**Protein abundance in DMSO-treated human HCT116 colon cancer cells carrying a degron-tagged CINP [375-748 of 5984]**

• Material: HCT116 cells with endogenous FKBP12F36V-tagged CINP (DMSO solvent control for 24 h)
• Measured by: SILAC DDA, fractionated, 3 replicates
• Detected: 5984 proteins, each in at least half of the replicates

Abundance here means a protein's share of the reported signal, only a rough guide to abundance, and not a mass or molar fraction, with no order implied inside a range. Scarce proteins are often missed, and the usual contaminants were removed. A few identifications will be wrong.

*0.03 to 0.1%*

• ABCE1
• ABHD10
• ACADM
• ACIN1
• ACO1
• ACOT7
• ADAR
• AFG3L2
• AHSA1
• AIFM1
• AK1
• AK2
• ALDH1B1
• ALDH9A1
• ALPP
• ALYREF
• ANP32A
• ANXA11
• ANXA3
• AP2A1
• APEH
• APEX1
• APMAP
• APRT
• ARF1/ARF3
• ARHGDIA
• ASMTL
• ASNS
• ATAD3A
• ATP5PB
• ATP5PD
• ATP5PO
• ATXN2L
• Mitochondrial dicarboxylate carrier (B4DLN1)
• BAIAP2
• BAZ1A
• BAZ1B
• BCAP31
• BLVRB
• BSG
• C1QBP
• CA2
• CAB39
• CACYBP
• CAPN2
• CAPZA1
• CARS1
• CAVIN1
• CCDC124
• CCDC43
• CCDC59
• CDC5L
• CHD4
• CHORDC1
• CKAP5
• CKMT1A
• CLIC1
• CNDP2
• COPA
• COPB1
• COPG1
• COPS4
• COTL1
• COX4I1
• CPNE3
• CPSF2
• CROCC
• CSNK2A1/CSNK2A3
• CTBP2
• CTNND1
• CTTN
• CYB5R3
• CYC1
• DAP3
• DCTN1
• DDT/DDTL
• DDX1
• DDX17
• DDX24
• DDX39B
• DDX42
• DDX6
• DENND4C
• DKC1
• DLAT
• DLST
• DNAJB1
• DNAJC9
• DNM2
• DNMT1
• DTYMK
• DYNC1I2
• EBNA1BP2
• EEF1B2
• EHD1
• EHD4
• EIF2A
• EIF2S1
• EIF2S3/EIF2S3B
• EIF3E
• EIF3F
• EIF3I
• EIF3L
• EIF4B
• EIF4E
• EMC3
• EMD
• EPB41L2
• EPPK1
• ETFA
• FARSA
• FDXR
• FEN1
• FH
• FKBP2
• FTSJ3
• FUBP3
• FUS
• G6PD
• GATD3
• GDF15
• GDI2
• GLO1
• GLOD4
• GMPS
• GNL2
• GNL3
• GOLGB1
• GOT1
• GPD2
• GRHPR
• GRPEL1
• GSN
• GSPT1
• GTPBP4
• H2AC21
• H2BC21
• H3C15/H3-4/H3C1/…
• HARS1
• HEATR1
• HINT1
• HK1
• HK2
• HMGA1
• HMGB3
• HMGN2
• HP1BP3
• HPRT1
• HSD17B10
• HSD17B4
• IDE
• IGF2BP2
• ILF2
• IPO4
• ISYNA1
• ITGB1
• ITPR3
• JUP
• KPNA2
• KTN1
• LARP1
• LARS1
• LASP1
• LETM1
• LRBA
• LRRC47
• MACROH2A1
• MAD2L1
• MARS1
• MAT2A
• MCM5
• MCMBP
• MIF
• MRPS31
• MT-CO2
• MTDH
• MTHFD1L
• MTHFD2
• MTREX
• MVP
• MYG1
• MYH10
• MYH14
• MYL6
• MYO1C
• MYO6
• NACA
• NAMPT
• NAP1L1
• NAP1L4
• NARS1
• NASP
• NAT10
• NHERF1
• NOC4L
• NQO1
• NSF
• NSUN2
• NUDT21
• NUP93
• NUP98
• NUTF2
• OAT
• OCIAD1
• OLA1
• PAPSS1
• PCBP1
• PCBP2
• PDCD11
• PDHA1
• PDIA6
• PDLIM5
• PDP1
• PEBP1
• PEDS1-UBE2V1
• PFDN1
• PFDN2
• PGAM1
• PGD
• PGRMC1
• PKP3
• PLIN3
• PLS3
• PMPCB
• PPID
• PPL
• PRDX4
• PRKAR1A
• PRPF6
• PSAP
• PSAT1
• PSMA1
• PSMA3
• PSMA7
• PSMC4
• PSMC5
• PSMD1
• PSMD13
• PSMD4
• PSMD6
• PSMD8
• PSME1
• PSPC1
• PTBP1
• PUF60
• PYGB
• RAB1A
• RAB7A
• RAC1
• RAD23B
• RAN
• RBBP4
• RBM25
• RBM28
• RBM39
• RCC1
• RDH13
• RFC4
• RPL12
• RPL13A
• RPL17
• RPL18A
• RPL19
• RPL21
• RPL23
• RPL27
• RPL27A
• RPL28
• RPL31
• RPL38
• RPL7
• RPN2
• RPS10
• RPS11
• RPS12
• RPS15
• RPS25
• RPS27
• RPS28
• RPS5
• RPS6
• RPS7
• RRP12
• RRS1
• RTCB
• RTRAF
• S100A11
• SAFB
• SARNP
• SARS1
• SART1
• SDAD1
• SDHA
• SEC23IP
• SEPTIN11
• SERPINB5
• SERPINH1
• SET/SETSIP
• SF3A1
• SF3A3
• SH3KBP1
• SKIC8
• SLC25A3
• SLC3A2
• SMARCA5
• SMARCC1
• SMC3
• SND1
• SNRNP70
• SNRPD2
• SNRPD3
• SNU13
• SNW1
• SNX2
• SORD
• SPR
• SRRT
• SRSF2
• SRSF3
• SRSF7
• SSB
• STMN1
• STOML2
• SUB1
• SUGT1
• SUPT16H
• TARS1
• TCEA1
• TCOF1
• TES
• TFRC
• THOP1
• THRAP3
• TIPRL
• TJP1
• TMED10
• TMSB10
• TMSB4X
• TOMM70
• TPD52
• TPD52L2
• TPT1
• TRIM25
• TRIM72
• TRMT10C
• TSN
• TTLL12
• TWF2
• TXLNA
• TXNDC5
• TXNRD1
• TYMP
• U2AF2
• U2SURP
• UBE2K
• UBE2N
• UBR4
• UPF1
• UQCRC1
• UQCRFS1/UQCRFS1P1
• USO1
• USP5
• USP7
• UTP14A
• UTP15
• UTP3
• VAPA
• VAT1
• VPS28
• WARS1
• XPO1
• XRN2
• YWHAG
• YWHAQ